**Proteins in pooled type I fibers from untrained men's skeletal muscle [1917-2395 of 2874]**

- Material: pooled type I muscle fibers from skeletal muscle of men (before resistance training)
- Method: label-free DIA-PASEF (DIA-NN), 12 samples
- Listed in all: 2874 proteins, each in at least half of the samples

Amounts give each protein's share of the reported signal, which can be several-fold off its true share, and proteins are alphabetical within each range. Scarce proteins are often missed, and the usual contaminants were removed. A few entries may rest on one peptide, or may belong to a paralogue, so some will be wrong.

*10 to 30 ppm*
Gene,Protein name
AASS,"Alpha-aminoadipic semialdehyde synthase, mitochondrial"
ABCB10,"ATP-binding cassette sub-family B member 10, mitochondrial"
ABHD16A,Phosphatidylserine lipase ABHD16A
ABHD5,1-acylglycerol-3-phosphate O-acyltransferase ABHD5
ABLIM1,Actin-binding LIM protein 1
ACAD9,"Complex I assembly factor ACAD9, mitochondrial"
ACSF3,"Malonate--CoA ligase ACSF3, mitochondrial"
ACTL6A,Actin-like protein 6A
ACTR1B,Beta-centractin
ACTR3,Actin-related protein 3
ADA,Adenosine deaminase
ADD1,Alpha-adducin
ADPRH,ADP-ribosylhydrolase ARH1
ADRM1,Proteasomal ubiquitin receptor ADRM1
AFG1L,AFG1-like ATPase
AGO2,Protein argonaute-2
AGPS,"Alkyldihydroxyacetonephosphate synthase, peroxisomal"
AK4,"Adenylate kinase 4, mitochondrial"
AKAP12,A-kinase anchor protein 12
AKT1S1,Proline-rich AKT1 substrate 1
ALDH16A1,Aldehyde dehydrogenase family 16 member A1
ALYREF,THO complex subunit 4
AMPD3,AMP deaminase 3
ANK2,Ankyrin-2
ANO6,Anoctamin-6
AP2A1,AP-2 complex subunit alpha-1
AP2B1,AP-2 complex subunit beta
APOC1,Apolipoprotein C-I
APOO,MICOS complex subunit MIC26
ARF5,ADP-ribosylation factor 5
ARHGDIB,Rho GDP-dissociation inhibitor 2
ARIH1,E3 ubiquitin-protein ligase ARIH1
ARPC1A,Actin-related protein 2/3 complex subunit 1A
ARPC5L,Actin-related protein 2/3 complex subunit 5-like protein
ASAH1,Acid ceramidase
ASB14,Ankyrin repeat and SOCS box protein 14
ATE1,Arginyl-tRNA--protein transferase 1
ATG3,Ubiquitin-like-conjugating enzyme ATG3
ATG4B,Cysteine protease ATG4B
ATL2,Atlastin-2
ATP5IF1,"ATPase inhibitor, mitochondrial"
ATPAF2,ATP synthase mitochondrial F1 complex assembly factor 2
ATXN10,Ataxin-10
BABAM1,BRISC and BRCA1-A complex member 1
BABAM2,BRISC and BRCA1-A complex member 2
BCAP31,B-cell receptor-associated protein 31
BCO2,"Carotenoid-cleaving dioxygenase, mitochondrial"
BMS1,Ribosome biogenesis protein BMS1 homolog
BNIP1,Vesicle transport protein SEC20
BNIP3,BCL2/adenovirus E1B 19 kDa protein-interacting protein 3
BPNT1,"3'(2'),5'-bisphosphate nucleotidase 1"
BTF3,Transcription factor BTF3
BUB3,Mitotic checkpoint protein BUB3
C6orf136,Uncharacterized protein C6orf136
C8A,Complement component C8 alpha chain
CACYBP,Calcyclin-binding protein
CALCOCO2,Calcium-binding and coiled-coil domain-containing protein 2
CAPG,Macrophage-capping protein
CARHSP1,Calcium-regulated heat-stable protein 1
CARNS1,Carnosine synthase 1
CARS1,"Cysteine--tRNA ligase, cytoplasmic"
CBX1,Chromobox protein homolog 1
CCDC124,Coiled-coil domain-containing protein 124
CCDC25,Coiled-coil domain-containing protein 25
CCDC43,Coiled-coil domain-containing protein 43
CCDC90B,"Coiled-coil domain-containing protein 90B, mitochondrial"
CD2AP,CD2-associated protein
CD38,ADP-ribosyl cyclase/cyclic ADP-ribose hydrolase 1
CD93,Complement component C1q receptor
CDK4,Cyclin-dependent kinase 4
CDK5RAP3,CDK5 regulatory subunit-associated protein 3
CDKN1B,Cyclin-dependent kinase inhibitor 1B
CHCHD2,Coiled-coil-helix-coiled-coil-helix domain-containing protein 2
CHMP2A,Charged multivesicular body protein 2a
CHORDC1,Cysteine and histidine-rich domain-containing protein 1
CIAPIN1,Anamorsin
CKAP4,Cytoskeleton-associated protein 4
CLASP1,CLIP-associating protein 1
CLASP2,CLIP-associating protein 2
CLIC1,Chloride intracellular channel protein 1
CLINT1,Clathrin interactor 1
CLYBL,"Citramalyl-CoA lyase, mitochondrial"
CNBP,CCHC-type zinc finger nucleic acid binding protein
CNN1,Calponin-1
CNP,"2',3'-cyclic-nucleotide 3'-phosphodiesterase"
CNPY2,Protein canopy homolog 2
CNST,Consortin
COA5,Cytochrome c oxidase assembly factor 5
COL18A1,Collagen alpha-1(XVIII) chain
COL1A1,Collagen alpha-1(I) chain
COPG1,Coatomer subunit gamma-1
CORO1B,Coronin-1B
COX11,"Cytochrome c oxidase assembly protein COX11, mitochondrial"
COX17,Cytochrome c oxidase copper chaperone
CPNE3,Copine-3
CPSF6,Cleavage and polyadenylation specificity factor subunit 6
CRIP1,Cysteine-rich protein 1
CRK,Adapter molecule crk
CSK,Tyrosine-protein kinase CSK
CSNK1A1,Casein kinase I isoform alpha
CSPG4,Chondroitin sulfate proteoglycan 4
CTSA,Lysosomal protective protein
CTSH,Pro-cathepsin H
CTTN,Src substrate cortactin
CUL2,Cullin-2
DAP3,Small ribosomal subunit protein mS29
DBN1,Drebrin
DCAF11,DDB1- and CUL4-associated factor 11
DCAF7,DDB1- and CUL4-associated factor 7
DDI2,Protein DDI1 homolog 2
DEFA1,Neutrophil defensin 1
DENR,Density-regulated protein
DEPTOR,DEP domain-containing mTOR-interacting protein
DHODH,"Dihydroorotate dehydrogenase (quinone), mitochondrial"
DIAPH1,Protein diaphanous homolog 1
DMAC1,Distal membrane-arm assembly complex protein 1
DMTN,Dematin
DNAJB11,DnaJ homolog subfamily B member 11
DNAJB2,DnaJ homolog subfamily B member 2
DNAJC11,DnaJ homolog subfamily C member 11
DOHH,Deoxyhypusine hydroxylase
DPT,Dermatopontin
DPYSL4,Dihydropyrimidinase-related protein 4
DRG2,Developmentally-regulated GTP-binding protein 2
DST,Dystonin
DUSP13A,Dual specificity protein phosphatase 13A
DYNC1LI2,Cytoplasmic dynein 1 light intermediate chain 2
DYNLT1,Dynein light chain Tctex-type 1
ECM1,Extracellular matrix protein 1
EEF2K,Eukaryotic elongation factor 2 kinase
EEFSEC,Selenocysteine-specific elongation factor
EFHD1,EF-hand domain-containing protein D1
EFTUD2,116 kDa U5 small nuclear ribonucleoprotein component
EIF2A,Eukaryotic translation initiation factor 2A
EIF2B3,Translation initiation factor eIF2B subunit gamma
EIF2S2,Eukaryotic translation initiation factor 2 subunit 2
EIF3C,Eukaryotic translation initiation factor 3 subunit C
EIF4E3,Eukaryotic translation initiation factor 4E type 3
EIF4EBP1,Eukaryotic translation initiation factor 4E-binding protein 1
EIF4G2,Eukaryotic translation initiation factor 4 gamma 2
EMC1,ER membrane protein complex subunit 1
EMC2,ER membrane protein complex subunit 2
EMC8,ER membrane protein complex subunit 8
ENAH,Protein enabled homolog
EPB41L2,Band 4.1-like protein 2
EPN1,Epsin-1
ERLIN2,Erlin-2
F13A1,Coagulation factor XIII A chain
FAF1,FAS-associated factor 1
FAM98A,Protein FAM98A
FAM98B,Protein FAM98B
FAU,Ubiquitin-like FUBI-ribosomal protein eS30 fusion protein
FBL,rRNA 2'-O-methyltransferase fibrillarin
FDX2,"Ferredoxin-2, mitochondrial"
FGGY,FGGY carbohydrate kinase domain-containing protein
FILIP1,Filamin-A-interacting protein 1
FKBP7,Peptidyl-prolyl cis-trans isomerase FKBP7
FLAD1,FAD synthase
FLOT1,Flotillin-1
FLOT2,Flotillin-2
FNTA,Protein farnesyltransferase/geranylgeranyltransferase type-1 subunit alpha
FTO,Alpha-ketoglutarate-dependent dioxygenase FTO
GADD45GIP1,Large ribosomal subunit protein mL64
GALE,UDP-glucose 4-epimerase
GALK1,Galactokinase
GATD1,Glutamine amidotransferase-like class 1 domain-containing protein 1
GATM,"Glycine amidinotransferase, mitochondrial"
GBF1,Golgi-specific brefeldin A-resistance guanine nucleotide exchange factor 1
GBP2,Guanylate-binding protein 2
GCLC,Glutamate--cysteine ligase catalytic subunit
GGT5,Glutathione hydrolase 5 proenzyme
GIT2,ARF GTPase-activating protein GIT2
GLS,"Glutaminase kidney isoform, mitochondrial"
GLUL,Glutamine synthetase
GNG12,Guanine nucleotide-binding protein G(I)/G(S)/G(O) subunit gamma-12
GOLGA3,Golgin subfamily A member 3
GOLPH3,Golgi phosphoprotein 3
GPX7,Glutathione peroxidase 7
GSK3B,Glycogen synthase kinase-3 beta
GSPT2,Eukaryotic peptide chain release factor GTP-binding subunit ERF3B
GSTM4,Glutathione S-transferase Mu 4
GUF1,"Translation factor GUF1, mitochondrial"
HBG2,Hemoglobin subunit gamma-2
HBZ,Hemoglobin subunit zeta
HCCS,Holocytochrome c-type synthase
HDHD3,Haloacid dehalogenase-like hydrolase domain-containing protein 3
HDLBP,Vigilin
HEBP1,Heme-binding protein 1
HECTD1,E3 ubiquitin-protein ligase HECTD1
HECTD3,E3 ubiquitin-protein ligase HECTD3
HGS,Hepatocyte growth factor-regulated tyrosine kinase substrate
HMBS,Porphobilinogen deaminase
HMGB2,High mobility group protein B2
HMGCL,"Hydroxymethylglutaryl-CoA lyase, mitochondrial"
HMGCS2,"Hydroxymethylglutaryl-CoA synthase, mitochondrial"
HMOX1,Heme oxygenase 1
HNRNPH2,Heterogeneous nuclear ribonucleoprotein H2
HOOK3,Protein Hook homolog 3
HP1BP3,Heterochromatin protein 1-binding protein 3
HSPA12A,Heat shock 70 kDa protein 12A
HTATSF1,17S U2 SnRNP complex component HTATSF1
HUWE1,E3 ubiquitin-protein ligase HUWE1
HYOU1,Hypoxia up-regulated protein 1
IGBP1,Immunoglobulin-binding protein 1
IGFBP7,Insulin-like growth factor-binding protein 7
IGFN1,Immunoglobulin-like and fibronectin type III domain-containing protein 1
IGHG3,Immunoglobulin heavy constant gamma 3
IGHV1-18,Immunoglobulin heavy variable 1-18
IGHV3-7,Immunoglobulin heavy variable 3-7
IGHV3-9,Immunoglobulin heavy variable 3-9
IGKV2-30,Immunoglobulin kappa variable 2-30
ILF2,Interleukin enhancer-binding factor 2
ILF3,Interleukin enhancer-binding factor 3
IMPACT,Protein IMPACT
INPP1,Inositol polyphosphate 1-phosphatase
INPP4B,Inositol polyphosphate 4-phosphatase type II
ITGA1,Integrin alpha-1
ITGA6,Integrin alpha-6
ITGAV,Integrin alpha-V
JSRP1,Junctional sarcoplasmic reticulum protein 1
KIAA1671,Uncharacterized protein KIAA1671
KIFBP,KIF-binding protein
L3HYPDH,Trans-3-hydroxy-L-proline dehydratase
LAMA5,Laminin subunit alpha-5
LAMTOR1,Ragulator complex protein LAMTOR1
LARS2,"Leucine--tRNA ligase, mitochondrial"
LDAF1,Lipid droplet assembly factor 1
LHPP,Phospholysine phosphohistidine inorganic pyrophosphate phosphatase
LIN7C,Protein lin-7 homolog C
LMO7,LIM domain only protein 7
LRRC2,Leucine-rich repeat-containing protein 2
LRRFIP2,Leucine-rich repeat flightless-interacting protein 2
LSM14B,Protein LSM14 homolog B
LTBP4,Latent-transforming growth factor beta-binding protein 4
LZIC,Protein LZIC
MAGOH,Protein mago nashi homolog
MAIP1,"m-AAA protease-interacting protein 1, mitochondrial"
MAP2K2,Dual specificity mitogen-activated protein kinase kinase 2
MAPDA,N6-Methyl-AMP deaminase
MAPK3,Mitogen-activated protein kinase 3
MARCKS,Myristoylated alanine-rich C-kinase substrate
MATR3,Matrin-3
METAP1,Methionine aminopeptidase 1
METAP1D,"Methionine aminopeptidase 1D, mitochondrial"
MFF,Mitochondrial fission factor
MICU2,"Calcium uptake protein 2, mitochondrial"
MIEF1,Mitochondrial ribosome and complex I assembly factor AltMIEF1
MLEC,Malectin
MMGT1,ER membrane protein complex subunit 5
MRPL19,Large ribosomal subunit protein bL19m
MRPL3,Large ribosomal subunit protein uL3m
MRPL40,Large ribosomal subunit protein mL40
MRPL43,Large ribosomal subunit protein mL43
MRPL45,Large ribosomal subunit protein mL45
MRPS11,Small ribosomal subunit protein uS11m
MRPS25,Small ribosomal subunit protein mS25
MRPS31,Small ribosomal subunit protein mS31
MRPS34,Small ribosomal subunit protein mS34
MRPS35,Small ribosomal subunit protein mS35
MSRB3,Methionine-R-sulfoxide reductase B3
MT-CYB,Cytochrome b
MT-ND5,NADH-ubiquinone oxidoreductase chain 5
MTR,Methionine synthase
MTRF1L,"Peptide chain release factor 1-like, mitochondrial"
MUL1,Mitochondrial ubiquitin ligase activator of NFKB 1
MYH10,Myosin-10
MYH11,Myosin-11
NAA10,N-alpha-acetyltransferase 10
NAA50,N-alpha-acetyltransferase 50
NADK2,"NAD kinase 2, mitochondrial"
NAPG,Gamma-soluble NSF attachment protein
NBAS,NBAS subunit of NRZ tethering complex
NCK1,SH2/SH3 adapter protein NCK1
NCKAP1,Nck-associated protein 1
NEK9,Serine/threonine-protein kinase Nek9
NGLY1,Peptide-N(4)-(N-acetyl-beta-glucosaminyl)asparagine amidase
NHERF2,Na(+)/H(+) exchange regulatory cofactor NHE-RF2
NIBAN1,Protein Niban 1
NIBAN2,Protein Niban 2
NMRK1,Nicotinamide riboside kinase 1
NONO,Non-POU domain-containing octamer-binding protein
NRBP1,Nuclear receptor-binding protein
NSUN2,RNA cytosine C(5)-methyltransferase NSUN2
NUDT16,U8 snoRNA-decapping enzyme
NUDT3,Diphosphoinositol polyphosphate phosphohydrolase 1
NUP43,Nucleoporin Nup43
NUP62,Nuclear pore glycoprotein p62
OSBPL11,Oxysterol-binding protein-related protein 11
OSBPL6,Oxysterol-binding protein-related protein 6
OXCT1,"Succinyl-CoA:3-ketoacid coenzyme A transferase 1, mitochondrial"
OXSM,"3-oxoacyl-[acyl-carrier-protein] synthase, mitochondrial"
P4HA1,Prolyl 4-hydroxylase subunit alpha-1
PARVB,Beta-parvin
PCNA,Proliferating cell nuclear antigen
PDCD10,Programmed cell death protein 10
PDF,"Peptide deformylase, mitochondrial"
PDK4,"[Pyruvate dehydrogenase (acetyl-transferring)] kinase isozyme 4, mitochondrial"
PEF1,Peflin
PFAS,Phosphoribosylformylglycinamidine synthase
PFDN4,Prefoldin subunit 4
PFKFB2,"6-phosphofructo-2-kinase/fructose-2,6-bisphosphatase 2"
PGLYRP2,N-acetylmuramoyl-L-alanine amidase
PGRMC1,Membrane-associated progesterone receptor component 1
PHYHD1,Phytanoyl-CoA dioxygenase domain-containing protein 1
PIN4,Peptidyl-prolyl cis-trans isomerase NIMA-interacting 4
POFUT1,GDP-fucose protein O-fucosyltransferase 1
POLR1B,DNA-directed RNA polymerase I subunit RPA2
POLR2B,DNA-directed RNA polymerase II subunit RPB2
PON1,Serum paraoxonase/arylesterase 1
POR,NADPH--cytochrome P450 reductase
PPIE,Peptidyl-prolyl cis-trans isomerase E
PPIL3,Peptidyl-prolyl cis-trans isomerase-like 3
PPP1R12A,Protein phosphatase 1 regulatory subunit 12A
PPP1R27,Protein phosphatase 1 regulatory subunit 27
PPP2R3A,Serine/threonine-protein phosphatase 2A regulatory subunit B'' subunit alpha
PPP3CA,Protein phosphatase 3 catalytic subunit alpha
PPP6R3,Serine/threonine-protein phosphatase 6 regulatory subunit 3
PRKAA1,5'-AMP-activated protein kinase catalytic subunit alpha-1
PRKDC,DNA-dependent protein kinase catalytic subunit
PRKN,E3 ubiquitin-protein ligase parkin
PRMT7,Protein arginine N-methyltransferase 7
PRPSAP1,Phosphoribosyl pyrophosphate synthase-associated protein 1
PSMB8,Proteasome subunit beta type-8
PTER,N-acetyltaurine hydrolase
PTGR1,Prostaglandin reductase 1
PTRH2,"Peptidyl-tRNA hydrolase 2, mitochondrial"
PUS1,Pseudouridylate synthase 1 homolog
QKI,KH domain-containing RNA-binding protein QKI
RAB18,Ras-related protein Rab-18
RAB24,Ras-related protein Rab-24
RAB35,Ras-related protein Rab-35
RAB4A,Ras-related protein Rab-4A
RAB6A,Ras-related protein Rab-6A
RAB9A,Ras-related protein Rab-9A
RABGGTB,Geranylgeranyl transferase type-2 subunit beta
RANGAP1,Ran GTPase-activating protein 1
RBM8A,RNA-binding protein 8A
RBMX,"RNA-binding motif protein, X chromosome"
RBP1,Retinol-binding protein 1
RDH14,Retinol dehydrogenase 14
RER1,Protein RER1
REXO2,"Oligoribonuclease, mitochondrial"
RHOC,Rho-related GTP-binding protein RhoC
RHOG,Rho-related GTP-binding protein RhoG
RIC8A,Chaperone Ric-8A
RNF114,E3 ubiquitin-protein ligase RNF114
RNF170,E3 ubiquitin-protein ligase RNF170
RNF181,E3 ubiquitin-protein ligase RNF181
RPL13A,Large ribosomal subunit protein uL13
RPL18,Large ribosomal subunit protein eL18
RPL23A,Large ribosomal subunit protein uL23
RPL28,Large ribosomal subunit protein eL28
RPL3,Large ribosomal subunit protein uL3
RPL30,Large ribosomal subunit protein eL30
RPL31,Large ribosomal subunit protein eL31
RPL3L,Ribosomal protein uL3-like
RPL8,Large ribosomal subunit protein uL2
RPS23,Small ribosomal subunit protein uS12
RPS8,Small ribosomal subunit protein eS8
RPS9,Small ribosomal subunit protein uS4
RRAGA,Ras-related GTP-binding protein A
RUVBL1,RuvB-like 1
SAE1,SUMO-activating enzyme subunit 1
SELENOO,"Protein adenylyltransferase SelO, mitochondrial"
SELENOW,Selenoprotein W
SENP8,Sentrin-specific protease 8
SEPHS1,"Selenide, water dikinase 1"
SEPHS2,"Selenide, water dikinase 2"
SEPTIN11,Septin-11
SEPTIN7,Septin-7
SERPINA7,Thyroxine-binding globulin
SERPINB9,Serpin B9
SERPIND1,Heparin cofactor 2
SERPINH1,Serpin H1
SF3A1,Splicing factor 3A subunit 1
SF3B1,Splicing factor 3B subunit 1
SF3B6,Splicing factor 3B subunit 6
SHMT1,"Serine hydroxymethyltransferase, cytosolic"
SHOC2,Leucine-rich repeat protein SHOC-2
SIX4,Homeobox protein SIX4
SKIC3,Superkiller complex protein 3
SLC16A3,Monocarboxylate transporter 4
SLC25A24,Mitochondrial adenyl nucleotide antiporter SLC25A24
SLC25A42,Mitochondrial coenzyme A transporter SLC25A42
SMIM11,Small integral membrane protein 11
SMYD5,Protein-lysine N-trimethyltransferase SMYD5
SNAP23,Synaptosomal-associated protein 23
SNAP29,Synaptosomal-associated protein 29
SNF8,Vacuolar-sorting protein SNF8
SNRNP200,U5 small nuclear ribonucleoprotein 200 kDa helicase
SNRPB,Small nuclear ribonucleoprotein-associated proteins B and B'
SNRPD3,Small nuclear ribonucleoprotein Sm D3
SNRPGP15,Putative small nuclear ribonucleoprotein G-like protein 15
SNU13,NHP2-like protein 1
SNX12,Sorting nexin-12
SNX17,Sorting nexin-17
SNX9,Sorting nexin-9
SOD3,Extracellular superoxide dismutase [Cu-Zn]
SORD,Sorbitol dehydrogenase
SPARCL1,SPARC-like protein 1
SPRYD4,SPRY domain-containing protein 4
SQSTM1,Sequestosome-1
SRCIN1,SRC kinase signaling inhibitor 1
SRP9,Signal recognition particle 9 kDa protein
STAM,Signal transducing adapter molecule 1
STARD7,"StAR-related lipid transfer protein 7, mitochondrial"
STAT3,Signal transducer and activator of transcription 3
STAT5B,Signal transducer and activator of transcription 5B
STK38L,Serine/threonine-protein kinase 38-like
STRN3,Striatin-3
STT3B,Dolichyl-diphosphooligosaccharide--protein glycosyltransferase subunit STT3B
STX4,Syntaxin-4
STYXL2,Serine/threonine/tyrosine-interacting-like protein 2
SUGT1,Protein SGT1 homolog
SUPV3L1,"ATP-dependent RNA helicase SUPV3L1, mitochondrial"
SYPL1,Synaptophysin-like protein 1
TARDBP,TAR DNA-binding protein 43
TBC1D4,TBC1 domain family member 4
TBCE,Tubulin-specific chaperone E
TCEA3,Transcription elongation factor A protein 3
TCERG1,Transcription elongation regulator 1
TGFB1I1,Transforming growth factor beta-1-induced transcript 1 protein
THEM4,Acyl-coenzyme A thioesterase THEM4
THNSL2,Threonine synthase-like 2
THOP1,Thimet oligopeptidase
THRAP3,Thyroid hormone receptor-associated protein 3
THY1,Thy-1 membrane glycoprotein
TIMM21,Mitochondrial import inner membrane translocase subunit Tim21
TMEM182,Transmembrane protein 182
TMEM256,Transmembrane protein 256
TMEM38A,Trimeric intracellular cation channel type A
TMSB4X,Thymosin beta-4
TMX2,Thioredoxin-related transmembrane protein 2
TOMM20,Mitochondrial import receptor subunit TOM20 homolog
TOMM22,Mitochondrial import receptor subunit TOM22 homolog
TPMT,Thiopurine S-methyltransferase
TPPP,Tubulin polymerization-promoting protein
TPPP3,Tubulin polymerization-promoting protein family member 3
TPR,Nucleoprotein TPR
TRAPPC3,Trafficking protein particle complex subunit 3
TRDN,Triadin
TRIM28,Transcription intermediary factor 1-beta
TRIM55,Tripartite motif-containing protein 55
TRIM63,E3 ubiquitin-protein ligase TRIM63
TRMT112,Multifunctional methyltransferase subunit TRM112-like protein
TSN,Translin
TSSC4,U5 small nuclear ribonucleoprotein TSSC4
TSTD1,Thiosulfate:glutathione sulfurtransferase
TUBB4A,Tubulin beta-4A chain
TUBG1,Tubulin gamma-1 chain
TYMP,Thymidine phosphorylase
UACA,Uveal autoantigen with coiled-coil domains and ankyrin repeats
UBAP2L,Ubiquitin-associated protein 2-like
UBE2A,Ubiquitin-conjugating enzyme E2 A
UBE2F,NEDD8-conjugating enzyme UBE2F
UBE2G2,Ubiquitin-conjugating enzyme E2 G2
UBE2H,Ubiquitin-conjugating enzyme E2 H
UBE2K,Ubiquitin-conjugating enzyme E2 K
UBE2O,(E3-independent) E2 ubiquitin-conjugating enzyme
UBE3C,Ubiquitin-protein ligase E3C
UBE4A,Ubiquitin conjugation factor E4 A
UBL5,Ubiquitin-like protein 5
UBQLN2,Ubiquilin-2
UBR3,E3 ubiquitin-protein ligase UBR3
UBR4,E3 ubiquitin-protein ligase UBR4
UFC1,Ubiquitin-fold modifier-conjugating enzyme 1
UQCC2,Ubiquinol-cytochrome c reductase complex assembly factor 2
USP24,Ubiquitin carboxyl-terminal hydrolase 24
USP7,Ubiquitin carboxyl-terminal hydrolase 7
VAC14,Protein VAC14 homolog
VAMP5,Vesicle-associated membrane protein 5
VPS37C,Vacuolar protein sorting-associated protein 37C
VPS45,Vacuolar protein sorting-associated protein 45
WASHC5,WASH complex subunit 5
YTHDF3,YTH domain-containing family protein 3
ZFPL1,Zinc finger protein-like 1
ZNF512,Zinc finger protein 512
ZRANB2,Zinc finger Ran-binding domain-containing protein 2
ZYX,Zyxin